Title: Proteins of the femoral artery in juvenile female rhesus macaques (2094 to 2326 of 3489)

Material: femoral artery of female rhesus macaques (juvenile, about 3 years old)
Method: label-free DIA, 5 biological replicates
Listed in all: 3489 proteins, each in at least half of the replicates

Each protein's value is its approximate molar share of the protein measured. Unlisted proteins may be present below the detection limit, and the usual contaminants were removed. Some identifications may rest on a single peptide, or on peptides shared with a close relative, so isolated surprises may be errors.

Gene or accession,Protein,Abundance (ppm),Seen in
F6WWG3,,7.1,5/5
C4BPB,Complement component 4 binding protein beta,7.1,5/5
A0A1D5RGW1,,7.1,4/5
DUSP23,Dual specificity protein phosphatase 23,7.1,5/5
FARSA,Phenylalanine--tRNA ligase alpha subunit,7.1,5/5
A0A1D5RGD0,,7.1,4/5
EGK_20075,Factor VII-activating protease,7.1,5/5
EGK_11560,Protein kinase C delta type,7.1,5/5
ND5,NADH-ubiquinone oxidoreductase chain 5,7.1,5/5
SNX27,Sorting nexin-27,7.1,5/5
F7FPV8,Kringle domain-containing protein,7.1,4/5
RAA1,Angiogenin,7.1,4/5
STAT3,Signal transducer and activator of transcription,7.1,5/5
EGK_10076,Peptidyl-prolyl cis-trans isomerase,7.1,5/5
OCRL,Inositol polyphosphate 5-phosphatase OCRL,7.1,3/5
MTFR1L,Mitochondrial fission regulator,7.1,5/5
F7CYX8,,7.1,5/5
ARF5,ADP-ribosylation factor,7,5/5
COPS3,COP9 signalosome complex subunit 3,7,4/5
DTYMK,Thymidylate kinase,7,4/5
FGF2,Fibroblast growth factor,7,5/5
EFTUD2,116 kDa U5 small nuclear ribonucleoprotein component,7,5/5
A0A1D5Q9Q0,,7,5/5
DPY30,Protein dpy-30 homolog,7,5/5
EGK_00472,Protein 4.1,7,5/5
SUN1,SUN domain-containing protein 1 isoform a,7,5/5
SFXN1,Sidoreflexin,7,5/5
EGK_14672,ATP-binding cassette sub-family F member 1,7,5/5
A0A1D5Q3N7,,7,4/5
F6TG20,,7,5/5
MMUT,"Methylmalonyl-CoA mutase, mitochondrial",7,5/5
RHOB,Rho-related GTP-binding protein RhoB,7,5/5
ATP1B3,Sodium/potassium-transporting ATPase subunit beta,7,5/5
HGFAC,Hepatocyte growth factor activator serine protease,7,5/5
SNAP23,Synaptosomal-associated protein,6.9,5/5
MYD88,Myeloid differentiation primary response protein MyD88,6.9,4/5
PAM,Peptidylglycine alpha-amidating monooxygenase,6.9,5/5
A0A1D5R185,Ig-like domain-containing protein,6.9,5/5
HRSP12,2-iminobutanoate/2-iminopropanoate deaminase,6.9,5/5
A0A0H4LVF2,Immunglobulin light chain variable region,6.9,5/5
NEK9,Serine/threonine-protein kinase Nek9,6.9,5/5
UGGT1,UDP-glucose ceramide glucosyltransferase-like 1,6.9,5/5
Mamu-A,MHC class I antigen,6.9,3/5
A0A1D5Q5U2,,6.9,5/5
NFIB,Nuclear factor 1,6.9,5/5
A0A1D5QE69,,6.9,5/5
API5,Apoptosis inhibitor 5,6.9,5/5
BAX,Apoptosis regulator BAX,6.9,5/5
ADSSL1,Adenylosuccinate synthetase isozyme 1,6.9,5/5
FCGRT,IgG receptor FcRn large subunit p51,6.9,5/5
G7N9A1,,6.9,5/5
PSMD1,26S proteasome non-ATPase regulatory subunit 1,6.9,5/5
TMEM160,Transmembrane protein 160,6.9,5/5
FAM98B,Family with sequence similarity 98 member B,6.9,3/5
NDUFB3,NADH dehydrogenase [ubiquinone] 1 beta subcomplex subunit 3,6.9,5/5
RIC8A,Synembryn,6.9,5/5
PFDN1,Prefoldin subunit 1,6.8,5/5
FBXO7,F-box only protein 7,6.8,3/5
FAM114A1,Family with sequence similarity 114 member A1,6.8,5/5
ANKRD13A,Ankyrin repeat domain-containing protein 13A,6.8,4/5
FERMT3,FERM domain containing kindlin 3,6.8,5/5
A0A1D5RHL4,,6.8,5/5
COL5A1,Collagen type V alpha 1 chain,6.8,5/5
LOC695047,Regulator of solute carriers 1,6.8,5/5
LCP1,Lymphocyte cytosolic protein 1,6.8,5/5
A0A1D5QA62,,6.8,5/5
GLG1,Golgi apparatus protein 1,6.8,5/5
F6RBD0,,6.8,3/5
F6Q2K2,,6.8,5/5
NES,Nestin,6.8,5/5
PPP6C,Serine/threonine-protein phosphatase,6.8,5/5
STT3B,Dolichyl-diphosphooligosaccharide--protein glycosyltransferase subunit STT3B,6.8,5/5
SCFD1,Sec1 family domain-containing protein 1,6.8,5/5
EXPH5,Exophilin 5,6.8,5/5
ALOX15,Arachidonate 15-lipoxygenase,6.7,4/5
MYL1,"Myosin light chain 1/3, skeletal muscle isoform",6.7,5/5
A0A0H4LDP9,Immunglobulin light chain variable region,6.7,4/5
RALA,small monomeric GTPase,6.7,5/5
F7GLR3,,6.7,5/5
MTAP,S-methyl-5'-thioadenosine phosphorylase,6.7,5/5
EGK_08895,Protein kinase C alpha type,6.7,5/5
ITGB5,Integrin beta,6.7,5/5
TRIP10,Thyroid hormone receptor interactor 10,6.7,5/5
LYPLA2,palmitoyl-protein hydrolase,6.7,5/5
DRG2,Developmentally-regulated GTP-binding protein 2,6.7,5/5
PCYT2,ethanolamine-phosphate cytidylyltransferase,6.7,4/5
PF4V1,C-X-C motif chemokine,6.7,5/5
ADISSP,Adipose-secreted signaling protein,6.7,5/5
SF3A3,Splicing factor 3A subunit 3,6.6,5/5
PTPN23,Tyrosine-protein phosphatase non-receptor type 23,6.6,5/5
ITSN1,Intersectin-1,6.6,5/5
PIP4K2A,Phosphatidylinositol 5-phosphate 4-kinase type-2 alpha,6.6,5/5
RNPEP,Aminopeptidase B,6.6,5/5
CHMP2A,Charged multivesicular body protein 2A,6.6,5/5
CPVL,Carboxypeptidase,6.6,4/5
PSMD7,26S proteasome non-ATPase regulatory subunit 7,6.6,5/5
RILPL1,RILP-like protein 1,6.6,5/5
XPO7,Exportin 7,6.6,5/5
SNRPA,U1 small nuclear ribonucleoprotein A,6.6,5/5
Q6H2Y0,Beta-actin,6.6,5/5
RAB3GAP2,RAB3 GTPase activating non-catalytic protein subunit 2,6.6,5/5
CTNNB1,Catenin beta-1,6.5,5/5
PSMB3,Proteasome subunit beta,6.5,5/5
A0A1D5QA53,,6.5,5/5
G7NA88,,6.5,5/5
EGK_12965,AP-1 complex subunit gamma,6.5,5/5
CPN2,Carboxypeptidase N subunit 2,6.5,5/5
TOR1AIP2,Torsin A interacting protein 2,6.5,5/5
TJP1,Zona occludens protein 1,6.5,5/5
EGK_00378,Serine/arginine-rich splicing factor 10,6.5,5/5
VPS18,Vacuolar protein sorting-associated protein 18 homolog,6.5,5/5
F7HU19,Immunoglobulin kappa variable 4-1,6.5,5/5
DAAM2,Dishevelled associated activator of morphosis 2,6.5,5/5
ABI1,Abl interactor 1,6.5,5/5
HSDL2,Hydroxysteroid dehydrogenase-like protein 2,6.5,5/5
CAB39L,Calcium binding protein 39 like,6.5,5/5
SWAP70,Switch-associated protein 70,6.5,5/5
SGTA,Small glutamine-rich tetratricopeptide repeat-containing protein alpha,6.5,5/5
A0A1D5QMC0,,6.4,5/5
ETFDH,Electron transfer flavoprotein-ubiquinone oxidoreductase,6.4,5/5
H9Z620,,6.4,3/5
A0A1D5Q207,,6.4,4/5
LRRFIP1,LRR binding FLII interacting protein 1,6.4,5/5
NFIX,Nuclear factor 1,6.4,5/5
CLNS1A,Methylosome subunit pICln,6.4,4/5
SAFB,Scaffold attachment factor B1 isoform 3,6.4,5/5
EGK_07119,"Isobutyryl-CoA dehydrogenase, mitochondrial",6.4,5/5
D2HGDH,"D-2-hydroxyglutarate dehydrogenase, mitochondrial",6.4,5/5
GMPS,GMP synthase [glutamine-hydrolyzing],6.4,5/5
A0A1D5R140,,6.4,5/5
RECQL,ATP-dependent DNA helicase,6.4,5/5
MAGED2,MAGE family member D2,6.4,5/5
BIN1,Bridging integrator 1,6.4,4/5
SORBS1,Sorbin and SH3 domain containing 1,6.4,4/5
CNRIP1,CB1 cannabinoid receptor-interacting protein 1,6.4,5/5
DERA,Deoxyribose-phosphate aldolase,6.4,5/5
FN3K,protein-ribulosamine 3-kinase,6.4,4/5
ALDH16A1,Aldehyde dehydrogenase family 16 member A1,6.4,5/5
ARSA,Arylsulfatase A,6.4,4/5
EGK_08523,"Medium-chain acyl-CoA ligase ACSF2, mitochondrial",6.3,5/5
SASS6,Spindle assembly abnormal protein 6 homolog,6.3,4/5
PRSS55,peptide-methionine (S)-S-oxide reductase,6.3,4/5
COPB1,Coatomer subunit beta,6.3,5/5
A0A1D5Q066,,6.3,4/5
CCDC93,Coiled-coil domain-containing protein 93,6.3,5/5
POGLUT1,Protein O-glucosyltransferase 1,6.3,5/5
EGK_07904,Osteomodulin,6.3,5/5
A0A1D5QB83,,6.3,5/5
ATP6V0A1,V-type proton ATPase subunit a,6.3,5/5
GAPVD1,GTPase-activating protein and VPS9 domain-containing protein 1,6.3,5/5
A0A1D5RHV9,,6.3,5/5
PSMB5,Proteasome subunit beta,6.3,5/5
F7HS46,,6.3,5/5
A0A0H4LVG0,Immunglobulin light chain variable region,6.3,4/5
EGK_13433,Protein sidekick-1,6.3,5/5
INPP5A,inositol-polyphosphate 5-phosphatase,6.3,5/5
CAMK1D,calcium/calmodulin-dependent protein kinase,6.3,5/5
PSMD3,26S proteasome non-ATPase regulatory subunit 3,6.3,5/5
MRC1,Macrophage mannose receptor 1,6.3,5/5
A0A1D5Q3P3,,6.2,5/5
LOC711061,"Alcohol dehydrogenase 1B (class I), beta polypeptide",6.2,5/5
GFPT1,Glutamine--fructose-6-phosphate aminotransferase [isomerizing] 1,6.2,5/5
F7B2C6,,6.2,3/5
CSK,Tyrosine-protein kinase,6.2,5/5
RHOG,Rho-related GTP-binding protein RhoG,6.2,5/5
PGM3,Phosphoacetylglucosamine mutase,6.2,5/5
PPOX,Protoporphyrinogen oxidase,6.2,5/5
A0A1D5Q0D8,,6.2,5/5
MRPL37,Large ribosomal subunit protein mL37,6.2,4/5
HMGCL,"Hydroxymethylglutaryl-CoA lyase, mitochondrial",6.2,5/5
CDC5L,Cell division cycle 5-like protein,6.2,5/5
A0A1D5QG32,,6.1,4/5
EIF5B,Eukaryotic translation initiation factor 5B,6.1,5/5
EGK_02495,Protein CGI-301,6.1,5/5
ICMT,Protein-S-isoprenylcysteine O-methyltransferase,6.1,4/5
UFL1,E3 UFM1-protein ligase 1,6.1,5/5
RARS1,"Arginine--tRNA ligase, cytoplasmic",6.1,5/5
EGK_05989,Dr1-associated corepressor,6.1,5/5
TIMM9,Mitochondrial import inner membrane translocase subunit,6.1,5/5
A0A1D5QMW6,,6.1,5/5
PLAA,Phospholipase A-2-activating protein,6.1,5/5
A0A1D5QNT4,,6.1,5/5
RABL6,"RAB, member RAS onco family like 6",6.1,5/5
IGFBP2,Insulin-like growth factor-binding protein 2,6.1,5/5
A0A1D5Q3I6,,6.1,5/5
COA6,Cytochrome c oxidase assembly factor 6 homolog,6,5/5
A0A1D5QDE4,,6,5/5
PSMD13,26S proteasome non-ATPase regulatory subunit 13,6,5/5
A0A1D5QD61,,6,4/5
TBC1D13,TBC1 domain family member 13,6,5/5
AGFG1,Arf-GAP domain and FG repeat-containing protein 1,6,5/5
AGO2,Protein argonaute-2,6,5/5
VAMP7,Vesicle-associated membrane protein 7,6,5/5
VPS4A,Beta-2-syntrophin,6,5/5
DCUN1D3,DCN1-like protein,6,5/5
EIF2D,Eukaryotic translation initiation factor 2D,6,5/5
F6RUW5,,6,4/5
QPRT,Nicotinate-nucleotide pyrophosphorylase [carboxylating],6,4/5
A0A1D5QTZ3,,6,3/5
UGDH,UDP-glucose 6-dehydrogenase,6,5/5
PDPR,"Pyruvate dehydrogenase phosphatase regulatory subunit, mitochondrial",6,5/5
ZPR1,Zinc finger protein ZPR1,6,5/5
LRRFIP2,Leucine-rich repeat flightless-interacting protein 2,6,5/5
EGK_18952,V-type proton ATPase subunit H,5.9,5/5
NHERF2,Na(+)/H(+) exchange regulatory cofactor NHE-RF,5.9,5/5
A0A1D5R483,,5.9,5/5
SEC23IP,SEC23-interacting protein,5.9,5/5
AP3S1,AP-3 complex subunit sigma-1,5.9,5/5
MECP2,Methyl-CpG-binding protein 2,5.9,5/5
FAM82A2,Regulator of microtubule dynamics protein 3,5.9,5/5
DENND10,DENN domain containing 10,5.9,5/5
EGK_00555,ADP-ribosylhydrolase ARH3,5.9,5/5
F6XLX1,,5.9,4/5
HEXA,Beta-hexosaminidase,5.9,5/5
PRKAG2,Protein kinase AMP-activated non-catalytic subunit gamma 2,5.9,5/5
ATRN,Attractin,5.9,5/5
STUB1,E3 ubiquitin-protein ligase CHIP,5.9,5/5
LRRN4CL,LRRN4 C-terminal like,5.9,4/5
A0A1D5R044,,5.9,5/5
A0A1D5QC65,,5.9,5/5
TXNRD2,thioredoxin-disulfide reductase (NADPH),5.8,5/5
ND3,NADH-ubiquinone oxidoreductase chain 3,5.8,3/5
A0A1D5QF29,,5.8,4/5
F6T624,,5.8,5/5
LBR,Delta(14)-sterol reductase LBR,5.8,5/5
NOTCH3,Neurogenic locus notch homolog protein 3,5.8,5/5
ALG13,UDP-N-acetylglucosamine transferase subunit ALG13,5.8,5/5
CBX1,Chromobox 1,5.8,5/5
F7FBL5,,5.8,5/5
MTCH1,Mitochondrial carrier homolog 1,5.8,5/5
ZADH2,15-oxoprostaglandin 13-reductase,5.8,5/5
LOC717595,Metaxin-1,5.8,4/5
A0A1D5QA61,,5.8,5/5